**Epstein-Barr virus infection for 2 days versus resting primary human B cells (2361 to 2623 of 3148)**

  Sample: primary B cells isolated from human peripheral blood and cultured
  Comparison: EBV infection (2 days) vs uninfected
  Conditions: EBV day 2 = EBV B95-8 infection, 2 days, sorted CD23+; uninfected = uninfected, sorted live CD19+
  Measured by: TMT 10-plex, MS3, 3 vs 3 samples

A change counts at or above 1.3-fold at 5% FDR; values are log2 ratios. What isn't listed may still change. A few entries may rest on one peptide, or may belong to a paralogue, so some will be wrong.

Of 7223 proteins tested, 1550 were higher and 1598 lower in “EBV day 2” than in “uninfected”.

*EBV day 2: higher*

| Symbol | Description | Log2 ratio | Same direction in |
| --- | --- | --- | --- |
| RPS19 | Small ribosomal subunit protein eS19 | +0.5 | 3/3 |
| RPL21 | Large ribosomal subunit protein eL21 | +0.5 | 3/3 |
| EMC1 | ER membrane protein complex subunit 1 | +0.5 | 3/3 |
| MCM6 | DNA replication licensing factor MCM6 | +0.5 | 3/3 |
| RPL37A | Large ribosomal subunit protein eL43 | +0.5 | 3/3 |
| RPS19BP1 | Active regulator of SIRT1 | +0.5 | 3/3 |
| N4BP1 | NEDD4-binding protein 1 | +0.5 | 3/3 |
| RPS11 | Small ribosomal subunit protein uS17 | +0.5 | 3/3 |
| GOPC | Golgi-associated PDZ and coiled-coil motif-containing protein | +0.5 | 3/3 |
| USP10 | Ubiquitin carboxyl-terminal hydrolase 10 | +0.5 | 3/3 |
| NOP9 | Nucleolar protein 9 | +0.5 | 3/3 |
| AIMP1 | Aminoacyl tRNA synthase complex-interacting multifunctional protein 1 | +0.5 | 3/3 |
| BAG6 | Large proline-rich protein BAG6 | +0.5 | 3/3 |
| HYOU1 | Hypoxia up-regulated protein 1 | +0.5 | 3/3 |
| TNKS1BP1 | 182 kDa tankyrase-1-binding protein | +0.5 | 3/3 |
| CCDC18 | Coiled-coil domain-containing protein 18 | +0.5 | 3/3 |
| UBR5 | E3 ubiquitin-protein ligase UBR5 | +0.5 | 3/3 |
| SCAP | Sterol regulatory element-binding protein cleavage-activating protein | +0.5 | 3/3 |
| PDCD5 | Programmed cell death protein 5 | +0.5 | 3/3 |
| HSPA5 | Endoplasmic reticulum chaperone BiP | +0.5 | 3/3 |
| RPL6 | Large ribosomal subunit protein eL6 | +0.5 | 3/3 |
| RIOK3 | Serine/threonine-protein kinase RIO3 | +0.5 | 3/3 |
| KATNA1 | Katanin p60 ATPase-containing subunit A1 | +0.5 | 3/3 |
| PRRC2A | Protein PRRC2A | +0.5 | 3/3 |
| GTF2H5 | General transcription factor IIH subunit 5 | +0.5 | 3/3 |
| SLC25A13 | Electrogenic aspartate/glutamate antiporter SLC25A13, mitochondrial | +0.5 | 3/3 |
| QTRT2 | Queuine tRNA-ribosyltransferase accessory subunit 2 | +0.5 | 3/3 |
| UBA52 | Ubiquitin-ribosomal protein eL40 fusion protein | +0.5 | 3/3 |
| RPS3 | Small ribosomal subunit protein uS3 | +0.5 | 3/3 |
| YEATS2 | YEATS domain-containing protein 2 | +0.5 | 3/3 |
| NEPRO | Nucleolus and neural progenitor protein | +0.5 | 3/3 |
| TRAFD1 | TRAF-type zinc finger domain-containing protein 1 | +0.5 | 3/3 |
| BCAS1 | Breast carcinoma-amplified sequence 1 | +0.5 | 2/2 |
| RPL36A | Large ribosomal subunit protein eL42 | +0.5 | 3/3 |
| HNRNPA1 | Heterogeneous nuclear ribonucleoprotein A1 | +0.5 | 3/3 |
| PRPF18 | Pre-mRNA-splicing factor 18 | +0.5 | 3/3 |
| SDHAF3 | Succinate dehydrogenase assembly factor 3, mitochondrial | +0.5 | 2/2 |
| AIMP2 | Aminoacyl tRNA synthase complex-interacting multifunctional protein 2 | +0.5 | 3/3 |
| PGAM5 | Serine/threonine-protein phosphatase PGAM5, mitochondrial | +0.5 | 3/3 |
| HERC1 | Probable E3 ubiquitin-protein ligase HERC1 | +0.5 | 3/3 |
| SYNJ2 | Synaptojanin-2 | +0.5 | 3/3 |
| DOCK7 | Dedicator of cytokinesis protein 7 | +0.5 | 3/3 |
| UBE3C | Ubiquitin-protein ligase E3C | +0.5 | 3/3 |
| PLEK | Pleckstrin | +0.5 | 3/3 |
| AACS | Acetoacetyl-CoA synthetase | +0.5 | 3/3 |
| SPTLC1 | Serine palmitoyltransferase 1 | +0.5 | 3/3 |
| PSAP | Prosaposin | +0.5 | 3/3 |
| RPS15 | 40S ribosomal protein S15 | +0.5 | 3/3 |
| PTEN | Phosphatidylinositol 3,4,5-trisphosphate 3-phosphatase and dual-specificity protein phosphatase PTEN | +0.5 | 3/3 |
| NAA25 | N-alpha-acetyltransferase 25, NatB auxiliary subunit | +0.5 | 3/3 |
| SDCBP | Syntenin-1 | +0.5 | 2/2 |
| HSPBP1 | Hsp70-binding protein 1 | +0.5 | 3/3 |
| FAM193B | Protein FAM193B | +0.5 | 3/3 |
| CCDC71L | Coiled-coil domain-containing protein 71L | +0.5 | 3/3 |
| ORMDL2 | ORM1-like protein 2 | +0.5 | 3/3 |
| PARP9 | Protein mono-ADP-ribosyltransferase PARP9 | +0.5 | 3/3 |
| ELOVL1 | Very long chain fatty acid elongase 1 | +0.5 | 3/3 |
| MRPS28 | Small ribosomal subunit protein bS1m | +0.5 | 3/3 |
| MRPS17 | Small ribosomal subunit protein uS17m | +0.5 | 3/3 |
| RARS1 | Arginine--tRNA ligase, cytoplasmic | +0.5 | 3/3 |
| OXA1L | Mitochondrial inner membrane protein OXA1L | +0.5 | 3/3 |
| DICER1 | Endoribonuclease Dicer | +0.5 | 3/3 |
| DNAJC25 | DnaJ homolog subfamily C member 25 | +0.5 | 3/3 |
| GLRX3 | Glutaredoxin-3 | +0.5 | 3/3 |
| DYNC1LI2 | Cytoplasmic dynein 1 light intermediate chain 2 | +0.5 | 3/3 |
| DDX50 | ATP-dependent RNA helicase DDX50 | +0.5 | 3/3 |
| SAAL1 | Protein SAAL1 | +0.5 | 3/3 |
| TBCE | Tubulin-specific chaperone E | +0.5 | 3/3 |
| CACYBP | Calcyclin-binding protein | +0.5 | 3/3 |
| EMG1 | Ribosomal RNA small subunit methyltransferase NEP1 | +0.5 | 3/3 |
| TTI1 | TELO2-interacting protein 1 homolog | +0.5 | 3/3 |
| NFAT5 | Nuclear factor of activated T-cells 5 | +0.5 | 3/3 |
| PCNA | Proliferating cell nuclear antigen | +0.5 | 3/3 |
| DHX34 | Probable ATP-dependent RNA helicase DHX34 | +0.5 | 3/3 |
| CD48 | CD48 antigen | +0.5 | 3/3 |
| LARS1 | Leucine--tRNA ligase, cytoplasmic | +0.5 | 3/3 |
| SYNCRIP | Heterogeneous nuclear ribonucleoprotein Q | +0.5 | 3/3 |
| FBXO6 | F-box only protein 6 | +0.5 | 3/3 |
| TTC17 | Tetratricopeptide repeat protein 17 | +0.5 | 3/3 |
| DDX51 | ATP-dependent RNA helicase DDX51 | +0.5 | 3/3 |
| ELL | RNA polymerase II elongation factor ELL | +0.5 | 3/3 |
| TTLL12 | Tubulin--tyrosine ligase-like protein 12 | +0.5 | 3/3 |
| RIC1 | Guanine nucleotide exchange factor subunit RIC1 | +0.5 | 3/3 |
| EIF3E | Eukaryotic translation initiation factor 3 subunit E | +0.5 | 3/3 |
| RPL7A | Large ribosomal subunit protein eL8 | +0.5 | 3/3 |
| RPL30 | Large ribosomal subunit protein eL30 | +0.5 | 3/3 |
| LAP3 | Cytosol aminopeptidase | +0.5 | 3/3 |
| USP22 | Ubiquitin carboxyl-terminal hydrolase 22 | +0.5 | 3/3 |
| REEP4 | Receptor expression-enhancing protein 4 | +0.5 | 3/3 |
| RSL1D1 | Ribosomal L1 domain-containing protein 1 | +0.5 | 3/3 |
| METTL13 | eEF1A lysine and N-terminal methyltransferase | +0.5 | 3/3 |
| ATP1A1 | Sodium/potassium-transporting ATPase subunit alpha-1 | +0.5 | 3/3 |
| BUB1B | Mitotic checkpoint serine/threonine-protein kinase BUB1 beta | +0.5 | 3/3 |
| SND1 | Staphylococcal nuclease domain-containing protein 1 | +0.5 | 3/3 |
| SMC4 | Structural maintenance of chromosomes protein 4 | +0.5 | 3/3 |
| TDRD3 | Tudor domain-containing protein 3 | +0.5 | 3/3 |
| LDHA | L-lactate dehydrogenase A chain | +0.5 | 3/3 |
| CTSA | Lysosomal protective protein | +0.5 | 3/3 |
| RPL18 | Large ribosomal subunit protein eL18 | +0.5 | 3/3 |
| RPS10 | Small ribosomal subunit protein eS10 | +0.5 | 3/3 |
| DAP3 | Small ribosomal subunit protein mS29 | +0.5 | 3/3 |
| QTRT1 | Queuine tRNA-ribosyltransferase catalytic subunit 1 | +0.5 | 3/3 |
| KPNA1 | Importin subunit alpha-5 | +0.5 | 3/3 |
| LDHB | L-lactate dehydrogenase B chain | +0.5 | 3/3 |
| ATN1 | Atrophin-1 | +0.5 | 2/2 |
| GOSR1 | Golgi SNAP receptor complex member 1 | +0.5 | 3/3 |
| MEMO1 | Protein MEMO1 | +0.5 | 3/3 |
| KLHDC4 | Kelch domain-containing protein 4 | +0.5 | 3/3 |
| RPS5 | Small ribosomal subunit protein uS7 | +0.5 | 3/3 |
| MANEA | Glycoprotein endo-alpha-1,2-mannosidase | +0.5 | 3/3 |
| RLIG1 | RNA ligase 1 | +0.5 | 3/3 |
| STUB1 | E3 ubiquitin-protein ligase CHIP | +0.5 | 3/3 |
| RPL31 | Large ribosomal subunit protein eL31 | +0.5 | 3/3 |
| CSNK2B | Casein kinase II subunit beta | +0.5 | 3/3 |
| BCL9 | B-cell CLL/lymphoma 9 protein | +0.5 | 3/3 |
| NDUFAF2 | NADH dehydrogenase [ubiquinone] 1 alpha subcomplex assembly factor 2 | +0.5 | 3/3 |
| MMGT1 | ER membrane protein complex subunit 5 | +0.5 | 2/2 |
| RPL18A | Large ribosomal subunit protein eL20 | +0.5 | 3/3 |
| CEP164 | Centrosomal protein of 164 kDa | +0.5 | 3/3 |
| CD55 | Complement decay-accelerating factor | +0.5 | 3/3 |
| LPCAT1 | Lysophosphatidylcholine acyltransferase 1 | +0.5 | 3/3 |
| RPS17 | Small ribosomal subunit protein eS17 | +0.5 | 3/3 |
| USP19 | Ubiquitin carboxyl-terminal hydrolase 19 | +0.5 | 3/3 |
| CSNK1D | Casein kinase I isoform delta | +0.5 | 3/3 |
| CEP131 | Centrosomal protein of 131 kDa | +0.5 | 3/3 |
| PRIM1 | DNA primase small subunit | +0.5 | 3/3 |
| DUS2 | tRNA-dihydrouridine(20) synthase [NAD(P)+]-like | +0.5 | 3/3 |
| MMAB | Corrinoid adenosyltransferase MMAB | +0.5 | 3/3 |
| PPM1G | Protein phosphatase 1G | +0.5 | 3/3 |
| RPL13A | Large ribosomal subunit protein uL13 | +0.5 | 3/3 |
| SLC25A22 | Mitochondrial glutamate carrier 1 | +0.5 | 3/3 |
| ZC3H7B | Zinc finger CCCH domain-containing protein 7B | +0.5 | 3/3 |

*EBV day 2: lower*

| Symbol | Protein name | Log2 ratio | Same direction in |
| --- | --- | --- | --- |
| ISCU | Iron-sulfur cluster assembly enzyme ISCU | -0.5 | 3/3 |
| MNDA | Myeloid cell nuclear differentiation antigen | -0.5 | 3/3 |
| HMGN5 | High mobility group nucleosome-binding domain-containing protein 5 | -0.5 | 3/3 |
| WDR59 | GATOR2 complex protein WDR59 | -0.5 | 3/3 |
| MED25 | Mediator of RNA polymerase II transcription subunit 25 | -0.5 | 3/3 |
| H3C1 | Histone H3.1 | -0.5 | 3/3 |
| TOR4A | Torsin-4A | -0.5 | 3/3 |
| VPS41 | Vacuolar protein sorting-associated protein 41 homolog | -0.5 | 3/3 |
| TBC1D2B | TBC1 domain family member 2B | -0.5 | 3/3 |
| SH2B2 | SH2B adapter protein 2 | -0.5 | 3/3 |
| CSRP1 | Cysteine and glycine-rich protein 1 | -0.5 | 3/3 |
| CRKL | Crk-like protein | -0.5 | 3/3 |
| VPS35L | VPS35 endosomal protein-sorting factor-like | -0.5 | 3/3 |
| POLR2M | DNA-directed RNA polymerase II subunit GRINL1A | -0.5 | 3/3 |
| UBXN7 | UBX domain-containing protein 7 | -0.5 | 3/3 |
| FEN1 | Flap endonuclease 1 | -0.5 | 3/3 |
| ABI1 | Abl interactor 1 | -0.5 | 3/3 |
| ARPC2 | Actin-related protein 2/3 complex subunit 2 | -0.5 | 3/3 |
| PRKDC | DNA-dependent protein kinase catalytic subunit | -0.5 | 3/3 |
| KICS2 | KICSTOR subunit 2 | -0.5 | 3/3 |
| BRD4 | Bromodomain-containing protein 4 | -0.5 | 3/3 |
| PRPF39 | Pre-mRNA-processing factor 39 | -0.5 | 3/3 |
| LRRC57 | Leucine-rich repeat-containing protein 57 | -0.5 | 3/3 |
| CD22 | B-cell receptor CD22 | -0.5 | 3/3 |
| COX7A2L | Cytochrome c oxidase subunit 7A2-like, mitochondrial | -0.5 | 3/3 |
| PRPS1 | Ribose-phosphate pyrophosphokinase 1 | -0.5 | 3/3 |
| BPNT1 | 3'(2'),5'-bisphosphate nucleotidase 1 | -0.5 | 3/3 |
| PRKRIP1 | PRKR-interacting protein 1 | -0.5 | 3/3 |
| NCKAP1L | Nck-associated protein 1-like | -0.5 | 3/3 |
| DNTTIP1 | Deoxynucleotidyltransferase terminal-interacting protein 1 | -0.5 | 3/3 |
| PRPSAP2 | Phosphoribosyl pyrophosphate synthase-associated protein 2 | -0.5 | 3/3 |
| H2BC18 | Histone H2B type 2-F | -0.5 | 3/3 |
| PTPA | Serine/threonine-protein phosphatase 2A activator | -0.5 | 3/3 |
| CRBN | Protein cereblon | -0.5 | 3/3 |
| PIP4K2B | Phosphatidylinositol 5-phosphate 4-kinase type-2 beta | -0.5 | 3/3 |
| SLC25A20 | Mitochondrial carnitine/acylcarnitine carrier protein | -0.5 | 3/3 |
| ALMS1 | Centrosome-associated protein ALMS1 | -0.5 | 3/3 |
| DEPDC5 | GATOR1 complex protein DEPDC5 | -0.5 | 3/3 |
| VKORC1 | Vitamin K epoxide reductase complex subunit 1 | -0.5 | 3/3 |
| NDUFB6 | NADH dehydrogenase [ubiquinone] 1 beta subcomplex subunit 6 | -0.5 | 3/3 |
| TMPO | Lamina-associated polypeptide 2, isoform alpha | -0.5 | 3/3 |
| PHACTR4 | Phosphatase and actin regulator 4 | -0.5 | 3/3 |
| NDUFB4 | NADH dehydrogenase [ubiquinone] 1 beta subcomplex subunit 4 | -0.5 | 3/3 |
| NLRX1 | NLR family member X1 | -0.5 | 2/2 |
| AFF4 | AF4/FMR2 family member 4 | -0.5 | 3/3 |
| SART3 | Spliceosome associated factor 3, U4/U6 recycling protein | -0.5 | 3/3 |
| DDHD2 | Triacylglycerol hydrolase DDHD2 | -0.5 | 3/3 |
| NEK9 | Serine/threonine-protein kinase Nek9 | -0.5 | 3/3 |
| HSCB | Iron-sulfur cluster co-chaperone protein HscB | -0.5 | 3/3 |
| H2AX | Histone H2AX | -0.5 | 3/3 |
| PFKFB2 | 6-phosphofructo-2-kinase/fructose-2,6-bisphosphatase 2 | -0.5 | 3/3 |
| PDHX | Pyruvate dehydrogenase protein X component, mitochondrial | -0.5 | 3/3 |
| SYNPO | Synaptopodin | -0.5 | 3/3 |
| PEX11B | Peroxisomal membrane protein 11B | -0.5 | 3/3 |
| NDUFS7 | NADH dehydrogenase [ubiquinone] iron-sulfur protein 7, mitochondrial | -0.5 | 3/3 |
| NDUFC1 | NADH dehydrogenase [ubiquinone] 1 subunit C1, mitochondrial | -0.5 | 3/3 |
| ARMT1 | Damage-control phosphatase ARMT1 | -0.5 | 3/3 |
| XPA | DNA repair protein complementing XP-A cells | -0.5 | 2/2 |
| CXXC5 | CXXC-type zinc finger protein 5 | -0.5 | 3/3 |
| IMPA1 | Inositol monophosphatase 1 | -0.5 | 3/3 |
| PPCS | Phosphopantothenate--cysteine ligase | -0.5 | 3/3 |
| XRCC1 | DNA repair protein XRCC1 | -0.5 | 3/3 |
| UNK | RING finger protein unkempt homolog | -0.5 | 3/3 |
| RPS6KA1 | Ribosomal protein S6 kinase alpha-1 | -0.5 | 3/3 |
| MESD | LRP chaperone MESD | -0.5 | 3/3 |
| PDHB | Pyruvate dehydrogenase E1 component subunit beta, mitochondrial | -0.5 | 3/3 |
| ITSN2 | Intersectin-2 | -0.5 | 3/3 |
| LRBA | Lipopolysaccharide-responsive and beige-like anchor protein | -0.5 | 3/3 |
| TSNAX | Translin-associated protein X | -0.5 | 3/3 |
| ZNF581 | Zinc finger protein 581 | -0.5 | 3/3 |
| ACADSB | Short/branched chain specific acyl-CoA dehydrogenase, mitochondrial | -0.5 | 3/3 |
| SSR1 | Translocon-associated protein subunit alpha | -0.5 | 3/3 |
| APOOL | MICOS complex subunit MIC27 | -0.5 | 3/3 |
| C11orf54 | Ester hydrolase C11orf54 | -0.5 | 2/2 |
| SP2 | Transcription factor Sp2 | -0.5 | 3/3 |
| EFHD2 | EF-hand domain-containing protein D2 | -0.5 | 3/3 |
| SNX27 | Sorting nexin-27 | -0.5 | 3/3 |
| DNM2 | Dynamin-2 | -0.5 | 3/3 |
| IRF2BPL | Probable E3 ubiquitin-protein ligase IRF2BPL | -0.5 | 3/3 |
| PTGR3 | Prostaglandin reductase 3 | -0.5 | 3/3 |
| INPP5B | Type II inositol 1,4,5-trisphosphate 5-phosphatase | -0.5 | 3/3 |
| DNAJC5 | DnaJ homolog subfamily C member 5 | -0.5 | 3/3 |
| NDUFA12 | NADH dehydrogenase [ubiquinone] 1 alpha subcomplex subunit 12 | -0.5 | 3/3 |
| RPA3 | Replication protein A 14 kDa subunit | -0.5 | 3/3 |
| ATP5ME | ATP synthase F(0) complex subunit e, mitochondrial | -0.5 | 3/3 |
| MAP2K2 | Dual specificity mitogen-activated protein kinase kinase 2 | -0.5 | 3/3 |
| TECR | Very-long-chain enoyl-CoA reductase | -0.5 | 3/3 |
| MAP3K2 | Mitogen-activated protein kinase kinase kinase 2 | -0.5 | 3/3 |
| NFATC3 | Nuclear factor of activated T-cells, cytoplasmic 3 | -0.5 | 3/3 |
| SCAMP2 | Secretory carrier-associated membrane protein 2 | -0.5 | 3/3 |
| SCARB2 | Lysosome membrane protein 2 | -0.5 | 3/3 |
| THNSL1 | Threonine synthase-like 1 | -0.5 | 3/3 |
| DFFB | DNA fragmentation factor subunit beta | -0.5 | 3/3 |
| LZTFL1 | Leucine zipper transcription factor-like protein 1 | -0.5 | 3/3 |
| HMCES | Abasic site processing protein HMCES | -0.5 | 3/3 |
| AKAP13 | A-kinase anchor protein 13 | -0.5 | 3/3 |
| TBC1D17 | TBC1 domain family member 17 | -0.5 | 3/3 |
| ZNF33A | Zinc finger protein 33A | -0.5 | 3/3 |
| ARRB2 | Beta-arrestin-2 | -0.5 | 3/3 |
| PIP4P1 | Type 1 phosphatidylinositol 4,5-bisphosphate 4-phosphatase | -0.5 | 3/3 |
| GSTO1 | Glutathione S-transferase omega-1 | -0.5 | 3/3 |
| VPS4B | Vacuolar protein sorting-associated protein 4B | -0.5 | 3/3 |
| UIMC1 | BRCA1-A complex subunit RAP80 | -0.5 | 3/3 |
| AGO4 | Protein argonaute-4 | -0.5 | 3/3 |
| PRKAA1 | 5'-AMP-activated protein kinase catalytic subunit alpha-1 | -0.5 | 3/3 |
| STRIP1 | Striatin-interacting protein 1 | -0.5 | 3/3 |
| UGP2 | UTP--glucose-1-phosphate uridylyltransferase | -0.5 | 3/3 |
| FECH | Ferrochelatase, mitochondrial | -0.5 | 3/3 |
| PLEKHG2 | Pleckstrin homology domain-containing family G member 2 | -0.5 | 3/3 |
| WASH2P | WAS protein family homolog 2 | -0.5 | 3/3 |
| CLIC1 | Chloride intracellular channel protein 1 | -0.5 | 3/3 |
| MORC3 | MORC family CW-type zinc finger protein 3 | -0.5 | 3/3 |
| EXOG | Nuclease EXOG, mitochondrial | -0.5 | 3/3 |
| MYO1C | Unconventional myosin-Ic | -0.5 | 3/3 |
| NMT2 | Glycylpeptide N-tetradecanoyltransferase 2 | -0.5 | 3/3 |
| FES | Tyrosine-protein kinase Fes/Fps | -0.5 | 3/3 |
| MSL2 | E3 ubiquitin-protein ligase MSL2 | -0.5 | 3/3 |
| ABRAXAS2 | BRISC complex subunit Abraxas 2 | -0.5 | 3/3 |
| MDH1 | Malate dehydrogenase, cytoplasmic | -0.5 | 3/3 |
| HEATR5B | HEAT repeat-containing protein 5B | -0.5 | 3/3 |
| DENND3 | DENN domain-containing protein 3 | -0.5 | 3/3 |
| DPF1 | Zinc finger protein neuro-d4 | -0.5 | 3/3 |
| SNX2 | Sorting nexin-2 | -0.5 | 3/3 |
| TAPBP | Tapasin | -0.5 | 3/3 |
| MSI2 | RNA-binding protein Musashi homolog 2 | -0.5 | 3/3 |
| PCK2 | Phosphoenolpyruvate carboxykinase [GTP], mitochondrial | -0.5 | 3/3 |
| TKT | Transketolase | -0.5 | 3/3 |
| GRAP2 | GRB2-related adapter protein 2 | -0.5 | 3/3 |
| ZMYND8 | MYND-type zinc finger-containing chromatin reader ZMYND8 | -0.5 | 3/3 |
| AFF1 | AF4/FMR2 family member 1 | -0.5 | 3/3 |
| PRDX3 | Thioredoxin-dependent peroxide reductase, mitochondrial | -0.5 | 3/3 |